**mre-11 (Double-strand break repair protein mre-11), Caenorhabditis elegans**

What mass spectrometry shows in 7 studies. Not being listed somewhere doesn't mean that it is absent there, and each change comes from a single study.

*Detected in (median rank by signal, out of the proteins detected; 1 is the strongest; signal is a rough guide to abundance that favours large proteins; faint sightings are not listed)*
* whole organism — rank 2700 of 5200 (2 studies, 2600 to 2900)
* whole body — rank 3300 of 5200 (3 studies, 2300 to 4200)
* young adult — rank 3600 of 5400 (1 study)

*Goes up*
* adult day 10 vs adult day 1 — single whole adult Caenorhabditis elegans worms — quantified only in Day 10 (n=10)
* adult day 10 vs adult day 5 — single whole adult Caenorhabditis elegans worms — quantified only in Day 10 (n=10)
* tif-1A RNAi vs control RNAi at adult day 12 — whole adult Caenorhabditis elegans worms fed E. coli HT115 — 1.8x (n=5)

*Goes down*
* adult day 12 vs adult day 2, both control RNAi — whole adult Caenorhabditis elegans worms fed E. coli HT115 — 1.5x (n=5)